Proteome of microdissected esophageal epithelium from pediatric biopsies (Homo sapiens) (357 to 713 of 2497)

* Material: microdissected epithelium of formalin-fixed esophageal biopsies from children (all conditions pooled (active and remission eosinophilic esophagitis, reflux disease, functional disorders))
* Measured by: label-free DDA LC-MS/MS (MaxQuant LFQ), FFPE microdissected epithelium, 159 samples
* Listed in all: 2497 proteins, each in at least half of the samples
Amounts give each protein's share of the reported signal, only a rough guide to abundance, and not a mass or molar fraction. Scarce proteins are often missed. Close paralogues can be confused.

symbol	accession	description	abundance (%)
RPL35A	P18077	Large ribosomal subunit protein eL33	0.042
CSRP1	P21291	Cysteine and glycine-rich protein 1	0.042
RPS24	P62847	Small ribosomal subunit protein eS24	0.042
RPL26	P61254	Large ribosomal subunit protein uL24	0.042
BANF1	O75531	Barrier-to-autointegration factor	0.042
CAPNS1	P04632	Calpain small subunit 1	0.042
ARPC3	O15145	Actin-related protein 2/3 complex subunit 3	0.042
PHB1	P35232	Prohibitin 1	0.041
XRCC5	P13010	X-ray repair cross-complementing protein 5	0.041
HK1	P19367	Hexokinase-1	0.041
GNG12	Q9UBI6	Guanine nucleotide-binding protein G(I)/G(S)/G(O) subunit gamma-12	0.041
GANAB	Q14697	Neutral alpha-glucosidase AB	0.041
HNRNPA3	P51991	Heterogeneous nuclear ribonucleoprotein A3	0.04
TF	P02787	Serotransferrin	0.04
ATP5F1C	P36542	ATP synthase F(1) complex subunit gamma, mitochondrial	0.04
BLVRB	P30043	Flavin reductase (NADPH)	0.04
TSPO	P30536	Translocator protein	0.04
VDAC2	P45880	Non-selective voltage-gated ion channel VDAC2	0.04
MATR3	P43243	Matrin-3	0.04
SPTAN1	Q13813	Spectrin alpha chain, non-erythrocytic 1	0.04
RBBP7	Q16576	Histone-binding protein RBBP7	0.04
SBSN	Q6UWP8	Suprabasin	0.04
SYNCRIP	O60506	Heterogeneous nuclear ribonucleoprotein Q	0.04
CANX	P27824	Calnexin	0.039
SET/SETSIP	Q01105	Protein SET	0.039
RPS27	P42677	Small ribosomal subunit protein eS27	0.039
RAB7A	P51149	Ras-related protein Rab-7a	0.039
EIF4H	Q15056	Eukaryotic translation initiation factor 4H	0.039
PCBP2	Q15366	Poly(rC)-binding protein 2	0.039
COX6C	P09669	Cytochrome c oxidase subunit 6C	0.038
ACSL3	O95573	Fatty acid CoA ligase Acsl3	0.038
NAGK	Q9UJ70	N-acetyl-D-glucosamine kinase	0.038
RPL35	P42766	Large ribosomal subunit protein uL29	0.038
SUMO2	P61956	Small ubiquitin-related modifier 2	0.038
PLS3	P13797	Plastin-3	0.038
DBNL	Q9UJU6	Drebrin-like protein	0.038
SOD1	P00441	Superoxide dismutase [Cu-Zn]	0.038
CCT4	P50991	T-complex protein 1 subunit delta	0.037
RPL21	P46778	Large ribosomal subunit protein eL21	0.037
NCCRP1	Q6ZVX7	F-box only protein 50	0.037
WDR1	O75083	WD repeat-containing protein 1	0.037
DYNC1H1	Q14204	Cytoplasmic dynein 1 heavy chain 1	0.037
HNRNPR	O43390	Heterogeneous nuclear ribonucleoprotein R	0.037
PHB2	Q99623	Prohibitin-2	0.037
PRDX3	P30048	Thioredoxin-dependent peroxide reductase, mitochondrial	0.037
UBE2N/UBE2NL	P61088	Ubiquitin-conjugating enzyme E2 N	0.037
STMN1	P16949	Stathmin	0.037
LMNB1	P20700	Lamin-B1	0.037
SRSF3	P84103	Serine/arginine-rich splicing factor 3	0.036
TMEM33	P57088	Transmembrane protein 33	0.036
YWHAG	P61981	14-3-3 protein gamma	0.036
SERBP1	Q8NC51	SERPINE1 mRNA-binding protein 1	0.036
TIMM44	O43615	Mitochondrial import inner membrane translocase subunit TIM44	0.036
RPL27	P61353	Large ribosomal subunit protein eL27	0.036
RPL10	P27635	Large ribosomal subunit protein uL16	0.036
TPT1	P13693	Translationally-controlled tumor protein	0.036
CTNNB1	P35222	Catenin beta-1	0.035
UQCRC2	P22695	Cytochrome b-c1 complex subunit 2, mitochondrial	0.035
NONO	Q15233	Non-POU domain-containing octamer-binding protein	0.035
PPP2R1A	P30153	Serine/threonine-protein phosphatase 2A 65 kDa regulatory subunit A alpha isoform	0.035
UQCRC1	P31930	Cytochrome b-c1 complex subunit 1, mitochondrial	0.035
CHCHD3	Q9NX63	MICOS complex subunit MIC19	0.035
PPP1CA	P62136	Serine/threonine-protein phosphatase PP1-alpha catalytic subunit	0.035
COL6A3	P12111	Collagen alpha-3(VI) chain	0.035
HNRNPL	P14866	Heterogeneous nuclear ribonucleoprotein L	0.035
CCT3	P49368	T-complex protein 1 subunit gamma	0.035
ALDH3A2	P51648	Aldehyde dehydrogenase family 3 member A2	0.035
RPL38	P63173	Large ribosomal subunit protein eL38	0.034
NAMPT	P43490	Nicotinamide phosphoribosyltransferase	0.034
GNAS	P63092	Guanine nucleotide-binding protein G(s) subunit alpha isoforms short	0.034
RPS5	P46782	Small ribosomal subunit protein uS7	0.034
REEP4	Q9H6H4	Receptor expression-enhancing protein 4	0.034
RPN1	P04843	Dolichyl-diphosphooligosaccharide--protein glycosyltransferase subunit 1	0.034
IDH2	P48735	Isocitrate dehydrogenase [NADP], mitochondrial	0.034
FLNB	O75369	Filamin-B	0.034
ALYREF	Q86V81	THO complex subunit 4	0.034
SRSF2	Q01130	Serine/arginine-rich splicing factor 2	0.034
ARHGAP1	Q07960	Rho GTPase-activating protein 1	0.034
HADHA	P40939	Trifunctional enzyme subunit alpha, mitochondrial	0.034
PARK7	Q99497	Parkinson disease protein 7	0.034
PDLIM1	O00151	PDZ and LIM domain protein 1	0.034
RTN4	Q9NQC3	Reticulon-4	0.034
SCIN	Q9Y6U3	Scinderin	0.033
RHOA	P61586	Transforming protein RhoA	0.033
TJP2	Q9UDY2	Tight junction protein 2	0.033
CTSB	P07858	Cathepsin B	0.033
IGHA1	P01876	Immunoglobulin heavy constant alpha 1	0.033
TYMP	P19971	Thymidine phosphorylase	0.033
G6PD	P11413	Glucose-6-phosphate 1-dehydrogenase	0.033
PDCD6IP	Q8WUM4	Programmed cell death 6-interacting protein	0.033
RAB14	P61106	Ras-related protein Rab-14	0.033
IDH1	O75874	Isocitrate dehydrogenase [NADP] cytoplasmic	0.032
ANXA11	P50995	Annexin A11	0.032
CES2	O00748	Cocaine esterase	0.032
ATP5ME	P56385	ATP synthase F(0) complex subunit e, mitochondrial	0.032
FGB	P02675	Fibrinogen beta chain	0.032
CCT8	P50990	T-complex protein 1 subunit theta	0.032
ATP5PB	P24539	ATP synthase peripheral stalk subunit b, mitochondrial	0.032
RAC1/RAC3	P63000	Ras-related C3 botulinum toxin substrate 1	0.032
TUBA4A	P68366	Tubulin alpha-4A chain	0.032
YBX1	P67809	Y-box-binding protein 1	0.032
GOLGB1	Q14789	Golgin subfamily B member 1	0.032
HADHB	P55084	Trifunctional enzyme subunit beta, mitochondrial	0.032
RPL5	P46777	Large ribosomal subunit protein uL18	0.032
CCT5	P48643	T-complex protein 1 subunit epsilon	0.031
SPTBN2	O15020	Spectrin beta chain, non-erythrocytic 2	0.031
CD59	P13987	CD59 glycoprotein	0.031
HNRNPF	P52597	Heterogeneous nuclear ribonucleoprotein F	0.031
AHNAK2	Q8IVF2	Protein AHNAK2	0.031
KPNB1	Q14974	Importin subunit beta-1	0.031
MVP	Q14764	Major vault protein	0.031
SUB1	P53999	Activated RNA polymerase II transcriptional coactivator p15	0.031
B2M	P61769	Beta-2-microglobulin	0.031
CCT2	P78371	T-complex protein 1 subunit beta	0.031
RHCG	Q9UBD6	Ammonium transporter Rh type C	0.031
HGS	O14964	Hepatocyte growth factor-regulated tyrosine kinase substrate	0.031
TLN1	Q9Y490	Talin-1	0.031
RPL22	P35268	Large ribosomal subunit protein eL22	0.031
DSTN	P60981	Destrin	0.031
EIF3F	O00303	Eukaryotic translation initiation factor 3 subunit F	0.031
CKAP4	Q07065	Cytoskeleton-associated protein 4	0.03
TOM1	O60784	Target of Myb1 membrane trafficking protein	0.03
BCAP31	P51572	B-cell receptor-associated protein 31	0.03
UBE2L3/UBE2L5	P68036	Ubiquitin-conjugating enzyme E2 L3	0.03
DHX9	Q08211	ATP-dependent RNA helicase A	0.03
IMPDH2	P12268	Inosine-5'-monophosphate dehydrogenase 2	0.03
ERH	P84090	Enhancer of rudimentary homolog	0.03
SPRR1A	P35321	Cornifin-A	0.03
CAPN2	P17655	Calpain-2 catalytic subunit	0.03
DDX3X	O00571	ATP-dependent RNA helicase DDX3X	0.03
RAB18	Q9NP72	Ras-related protein Rab-18	0.03
AP1B1	Q10567	AP-1 complex subunit beta-1	0.03
CYB5R3	P00387	NADH-cytochrome b5 reductase 3	0.03
PA2G4	Q9UQ80	Proliferation-associated protein 2G4	0.03
SH3BGRL3	Q9H299	SH3 domain-binding glutamic acid-rich-like protein 3	0.03
RPS15	P62841	Small ribosomal subunit protein uS19	0.029
CTTN	Q14247	Src substrate cortactin	0.029
COL3A1	P02461	Collagen alpha-1(III) chain	0.029
GSTK1	Q9Y2Q3	Glutathione S-transferase kappa 1	0.029
PSMB1	P20618	Proteasome subunit beta type-1	0.029
SERPINB13	A0A0A0MQW3	Serpin family B member 13	0.029
YBX3	P16989	Y-box-binding protein 3	0.029
CSE1L	P55060	Exportin-2	0.029
PLIN3	O60664	Perilipin-3	0.029
MYH14	Q7Z406	Myosin-14	0.029
MAB21L4	Q08AI8	Protein mab-21-like 4	0.029
ACADVL	P49748	Very long-chain specific acyl-CoA dehydrogenase, mitochondrial	0.029
FAM162A	Q96A26	Protein FAM162A	0.029
APOB	P04114	Apolipoprotein B-100	0.029
ERO1A	Q96HE7	ERO1-like protein alpha	0.029
DBI	P07108	Acyl-CoA-binding protein	0.029
SDHA	P31040	Succinate dehydrogenase [ubiquinone] flavoprotein subunit, mitochondrial	0.028
SRSF1	Q07955	Serine/arginine-rich splicing factor 1	0.028
ACO2	Q99798	Aconitate hydratase, mitochondrial	0.028
AKR1A1	P14550	Aldo-keto reductase family 1 member A1	0.028
FH	P07954	Fumarate hydratase, mitochondrial	0.028
AK2	P54819	Adenylate kinase 2, mitochondrial	0.028
GLUD1/GLUD2	P00367	Glutamate dehydrogenase 1, mitochondrial	0.028
IARS1	P41252	Isoleucine--tRNA ligase, cytoplasmic	0.028
CMPK1	P30085	UMP-CMP kinase	0.028
NPEPPS	P55786	Puromycin-sensitive aminopeptidase	0.028
OLA1	Q9NTK5	Obg-like ATPase 1	0.028
RAB2A/RAB2B	P61019	Ras-related protein Rab-2A	0.028
S100P	P25815	Protein S100-P	0.028
ALDH2	P05091	Aldehyde dehydrogenase, mitochondrial	0.028
EPS8L2	Q9H6S3	Epidermal growth factor receptor kinase substrate 8-like protein 2	0.028
PSME2	Q9UL46	Proteasome activator complex subunit 2	0.028
ATP5MF	P56134	ATP synthase F(0) complex subunit f, mitochondrial	0.028
XPO1	O14980	Exportin-1	0.027
COL6A2	P12110	Collagen alpha-2(VI) chain	0.027
RPS21	P63220	Small ribosomal subunit protein eS21	0.027
NECTIN1	Q15223	Nectin-1	0.027
LAMB3	Q13751	Laminin subunit beta-3	0.027
RPL36A	P83881	Large ribosomal subunit protein eL42	0.027
HNRNPAB	Q99729	Heterogeneous nuclear ribonucleoprotein A/B	0.027
EIF3C/EIF3CL	Q99613	Eukaryotic translation initiation factor 3 subunit C	0.027
S100A4	P26447	Protein S100-A4	0.027
C3	P01024	Complement C3	0.027
EIF3A	Q14152	Eukaryotic translation initiation factor 3 subunit A	0.027
ALDH1A1	P00352	Aldehyde dehydrogenase 1A1	0.027
ARF4	P18085	ADP-ribosylation factor 4	0.027
GNAI2	P04899	Guanine nucleotide-binding protein G(i) subunit alpha-2	0.027
CORO1A	P31146	Coronin-1A	0.026
ATP5PD	O75947	ATP synthase peripheral stalk subunit d, mitochondrial	0.026
DDX39B	Q13838	Spliceosome RNA helicase DDX39B	0.026
PREP	P48147	Prolyl endopeptidase	0.026
H1-0	P07305	Histone H1.0	0.026
CLIP1	P30622	CAP-Gly domain-containing linker protein 1	0.026
GNB1	P62873	Guanine nucleotide-binding protein G(I)/G(S)/G(T) subunit beta-1	0.026
PDIA4	P13667	Protein disulfide-isomerase A4	0.026
PSMA1	P25786	Proteasome subunit alpha type-1	0.026
MDH1	P40925	Malate dehydrogenase, cytoplasmic	0.026
PRXL2A	Q9BRX8	Peroxiredoxin-like 2A	0.026
PPP2CA	P67775	Serine/threonine-protein phosphatase 2A catalytic subunit alpha isoform	0.026
POR	P16435	NADPH--cytochrome P450 reductase	0.026
RNASE2	P10153	Non-secretory ribonuclease	0.026
PSMD13	Q9UNM6	26S proteasome non-ATPase regulatory subunit 13	0.026
HSD17B10	Q99714	3-hydroxyacyl-CoA dehydrogenase type-2	0.026
LAMP2	P13473	Lysosome-associated membrane glycoprotein 2	0.026
LAD1	O00515	Ladinin-1	0.025
STAT1	P42224	Signal transducer and activator of transcription 1-alpha/beta	0.025
KIAA1217	Q5T5P2	Sickle tail protein homolog	0.025
TOLLIP	Q9H0E2	Toll-interacting protein	0.025
UPK3BL2/UPK3BL1	E5RIL1	Uroplakin-3b-like protein 2	0.025
NDRG1	Q92597	Protein NDRG1	0.025
SRSF6	Q13247	Serine/arginine-rich splicing factor 6	0.025
ATP5F1D	P30049	ATP synthase F(1) complex subunit delta, mitochondrial	0.025
EPHX1	P07099	Epoxide hydrolase 1	0.025
EIF1	P41567	Eukaryotic translation initiation factor 1	0.025
GNAI3	P08754	Guanine nucleotide-binding protein G(i) subunit alpha-3	0.025
ACAT1	P24752	Acetyl-CoA acetyltransferase, mitochondrial	0.025
CYCS	P99999	Cytochrome c	0.025
H2AX	P16104	Histone H2AX	0.025
TMED9	Q9BVK6	Transmembrane emp24 domain-containing protein 9	0.025
UBE2V1	Q13404	Ubiquitin-conjugating enzyme E2 variant 1	0.025
UQCRFS1/UQCRFS1P1	P47985	Cytochrome b-c1 complex subunit Rieske, mitochondrial	0.024
POF1B	Q8WVV4	Protein POF1B	0.024
CCT7	Q99832	T-complex protein 1 subunit eta	0.024
DNAJB1	P25685	DnaJ homolog subfamily B member 1	0.024
ARF5	P84085	ADP-ribosylation factor 5	0.024
ABLIM1	O14639	Actin-binding LIM protein 1	0.024
TFG	Q92734	Protein TFG	0.024
DARS1	P14868	Aspartate--tRNA ligase, cytoplasmic	0.024
PHGDH	O43175	D-3-phosphoglycerate dehydrogenase	0.024
ERMP1	Q7Z2K6	Endoplasmic reticulum metallopeptidase 1	0.024
G3BP1	Q13283	Ras GTPase-activating protein-binding protein 1	0.024
OSTF1	Q92882	Osteoclast-stimulating factor 1	0.024
TXNDC17	Q9BRA2	Thioredoxin domain-containing protein 17	0.024
HNRNPDL	O14979	Heterogeneous nuclear ribonucleoprotein D-like	0.024
HSD17B4	P51659	Peroxisomal multifunctional enzyme type 2	0.024
COL7A1	Q02388	Collagen alpha-1(VII) chain	0.023
PPA1	Q15181	Inorganic pyrophosphatase	0.023
GCN1	Q92616	Stalled ribosome sensor GCN1	0.023
LRPPRC	P42704	Leucine-rich PPR motif-containing protein, mitochondrial	0.023
SH3GL1	Q99961	Endophilin-A2	0.023
ALOX15	P16050	Polyunsaturated fatty acid lipoxygenase ALOX15	0.023
UQCRB	P14927	Cytochrome b-c1 complex subunit 7	0.023
SOD2	P04179	Superoxide dismutase [Mn], mitochondrial	0.023
AHCY	P23526	Adenosylhomocysteinase	0.023
PSMA3	P25788	Proteasome subunit alpha type-3	0.023
DLST	P36957	Dihydrolipoyllysine-residue succinyltransferase component of 2-oxoglutarate dehydrogenase complex, mitochondrial	0.023
SRSF7	Q16629	Serine/arginine-rich splicing factor 7	0.023
PNP	P00491	Purine nucleoside phosphorylase	0.023
KLK13	Q9UKR3	Kallikrein-13	0.023
SLC2A1	P11166	Solute carrier family 2, facilitated glucose transporter member 1	0.023
SNRPD3	P62318	Small nuclear ribonucleoprotein Sm D3	0.023
ACTN1	P12814	Alpha-actinin-1	0.023
EIF3J	O75822	Eukaryotic translation initiation factor 3 subunit J	0.023
ATP2A2	P16615	Sarcoplasmic/endoplasmic reticulum calcium ATPase 2	0.023
VPS35	Q96QK1	Vacuolar protein sorting-associated protein 35	0.023
SQOR	Q9Y6N5	Sulfide:quinone oxidoreductase, mitochondrial	0.023
TPD52	P55327	Tumor protein D52	0.023
TTLL12	Q14166	Tubulin--tyrosine ligase-like protein 12	0.022
CAND1	Q86VP6	Cullin-associated NEDD8-dissociated protein 1	0.022
CRIP1	P50238	Cysteine-rich protein 1	0.022
LASP1	Q14847	LIM and SH3 domain protein 1	0.022
ANXA4	P09525	Annexin A4	0.022
DCXR	Q7Z4W1	L-xylulose reductase	0.022
ECH1	Q13011	Delta(3,5)-Delta(2,4)-dienoyl-CoA isomerase, mitochondrial	0.022
CEACAM6	P40199	Cell adhesion molecule CEACAM6	0.022
TMOD3	Q9NYL9	Tropomodulin-3	0.022
PSMA7	O14818	Proteasome subunit alpha type-7	0.022
COL6A1	P12109	Collagen alpha-1(VI) chain	0.022
CNDP2	Q96KP4	Cytosolic non-specific dipeptidase	0.022
PGM2	Q96G03	Phosphopentomutase	0.022
HADH	Q16836	Hydroxyacyl-coenzyme A dehydrogenase, mitochondrial	0.022
DECR1	Q16698	2,4-dienoyl-CoA reductase [(3E)-enoyl-CoA-producing], mitochondrial	0.022
COPA	P53621	Coatomer subunit alpha	0.022
HMGB2	P26583	High mobility group protein B2	0.022
ECHS1	P30084	Enoyl-CoA hydratase, mitochondrial	0.021
PSMA2	P25787	Proteasome subunit alpha type-2	0.021
PRKCSH	P14314	Glucosidase 2 subunit beta	0.021
LAP3	P28838	Cytosol aminopeptidase	0.021
RAD23B	P54727	UV excision repair protein RAD23 homolog B	0.021
RBMX	P38159	RNA-binding motif protein, X chromosome	0.021
SERPINA1	P01009	Alpha-1-antitrypsin	0.021
RBM3	P98179	RNA-binding protein 3	0.021
SYPL1	C9JYN0	Synaptophysin like 1	0.021
WARS1	P23381	Tryptophan--tRNA ligase, cytoplasmic	0.021
RPL30	P62888	Large ribosomal subunit protein eL30	0.021
ARL8B	Q9NVJ2	ADP-ribosylation factor-like protein 8B	0.021
SPTBN1	Q01082	Spectrin beta chain, non-erythrocytic 1	0.021
PDHB	P11177	Pyruvate dehydrogenase E1 component subunit beta, mitochondrial	0.021
EIF2S1	P05198	Eukaryotic translation initiation factor 2 subunit 1	0.021
TRAP1	Q12931	Heat shock protein 75 kDa, mitochondrial	0.021
NARS1	O43776	Asparagine--tRNA ligase, cytoplasmic	0.021
CNN2	Q99439	Calponin-2	0.021
SND1	Q7KZF4	Staphylococcal nuclease domain-containing protein 1	0.02
PSMD11	O00231	26S proteasome non-ATPase regulatory subunit 11	0.02
SEPTIN7	Q16181	Septin-7	0.02
TST	Q16762	Thiosulfate sulfurtransferase	0.02
RALA	P11233	Ras-related protein Ral-A	0.02
KHSRP	Q92945	Far upstream element-binding protein 2	0.02
ETFA	P13804	Electron transfer flavoprotein subunit alpha, mitochondrial	0.02
TAX1BP3	O14907	Tax1-binding protein 3	0.02
PDCD4	Q53EL6	Programmed cell death protein 4	0.02
ATP1B3	P54709	Sodium/potassium-transporting ATPase subunit beta-3	0.02
VARS1	P26640	Valine--tRNA ligase	0.02
CD99	P14209	CD99 antigen	0.02
EGFR	P00533	Epidermal growth factor receptor	0.02
MYO1C	O00159	Unconventional myosin-Ic	0.02
EIF4B	P23588	Eukaryotic translation initiation factor 4B	0.02
EIF2S3/EIF2S3B	P41091	Eukaryotic translation initiation factor 2 subunit 3	0.02
EPS8L1	Q8TE68	Epidermal growth factor receptor kinase substrate 8-like protein 1	0.02
UQCRQ	O14949	Cytochrome b-c1 complex subunit 8	0.02
NASP	P49321	Nuclear autoantigenic sperm protein	0.02
CYFIP1	Q7L576	Cytoplasmic FMR1-interacting protein 1	0.02
DDX17	Q92841	Probable ATP-dependent RNA helicase DDX17	0.02
HDGF	P51858	Hepatoma-derived growth factor	0.02
OAS3	Q9Y6K5	2'-5'-oligoadenylate synthase 3	0.02
LMNB2	Q03252	Lamin-B2	0.02
DDX1	Q92499	ATP-dependent RNA helicase DDX1	0.02
VAT1	Q99536	Synaptic vesicle membrane protein VAT-1 homolog	0.02
CLC	Q05315	Galectin-10	0.02
PSMA6	P60900	Proteasome subunit alpha type-6	0.02
EIF3H	O15372	Eukaryotic translation initiation factor 3 subunit H	0.02
ILF2	Q12905	Interleukin enhancer-binding factor 2	0.02
STIP1	P31948	Stress-induced-phosphoprotein 1	0.019
TMPO	P42167	Lamina-associated polypeptide 2, isoforms beta/gamma	0.019
F11R	Q9Y624	Junctional adhesion molecule A	0.019
UFM1	P61960	Ubiquitin-fold modifier 1	0.019
PDLIM5	Q96HC4	PDZ and LIM domain protein 5	0.019
CASP1	P29466	Caspase-1	0.019
TPD52L2	O43399	Tumor protein D54	0.019
EIF4G1	E7EX73	Eukaryotic translation initiation factor 4 gamma 1	0.019
HLA-A	P04439	HLA class I histocompatibility antigen, A alpha chain	0.019
CDC42	P60953	Cell division control protein 42 homolog	0.019
COMT	P21964	Catechol O-methyltransferase	0.019
PGRMC1	O00264	Membrane-associated progesterone receptor component 1	0.019
HSPA4	P34932	Heat shock 70 kDa protein 4	0.019
QARS1	P47897	Glutamine--tRNA ligase	0.019
TMEM43	Q9BTV4	Transmembrane protein 43	0.019
AHSA1	O95433	Activator of 90 kDa heat shock protein ATPase homolog 1	0.019
ETFB	P38117	Electron transfer flavoprotein subunit beta	0.019
MARCKS	P29966	Myristoylated alanine-rich C-kinase substrate	0.019
ST13/ST13P5/ST13P4	P50502	Hsc70-interacting protein	0.019
ARPC5	O15511	Actin-related protein 2/3 complex subunit 5	0.019
ERP44	Q9BS26	Endoplasmic reticulum resident protein 44	0.019
GET3	O43681	ATPase GET3	0.019
LAMP1	P11279	Lysosome-associated membrane glycoprotein 1	0.019
EML2	O95834	Echinoderm microtubule-associated protein-like 2	0.019
SRP14	P37108	Signal recognition particle 14 kDa protein	0.019
KLC1	Q07866	Kinesin light chain 1	0.019
PRKDC	P78527	DNA-dependent protein kinase catalytic subunit	0.019
PTGES3	Q15185	Prostaglandin E synthase 3	0.019
HNRNPH3	P31942	Heterogeneous nuclear ribonucleoprotein H3	0.019
SUCLG2	Q96I99	Succinate--CoA ligase [GDP-forming] subunit beta, mitochondrial	0.018
ETHE1	O95571	Persulfide dioxygenase ETHE1, mitochondrial	0.018
RAB5B	P61020	Ras-related protein Rab-5B	0.018
TPD52L1	Q16890	Tumor protein D53	0.018
CYC1	P08574	Cytochrome c1, heme protein, mitochondrial	0.018
HP1BP3	Q5SSJ5	Heterochromatin protein 1-binding protein 3	0.018
SNRPE	P62304	Small nuclear ribonucleoprotein E	0.018
PFKL	P17858	ATP-dependent 6-phosphofructokinase, liver type	0.018
ARL6IP5	O75915	PRA1 family protein 3	0.018
FKBP1A	P62942	Peptidyl-prolyl cis-trans isomerase FKBP1A	0.018
DDOST	P39656	Dolichyl-diphosphooligosaccharide--protein glycosyltransferase 48 kDa subunit	0.018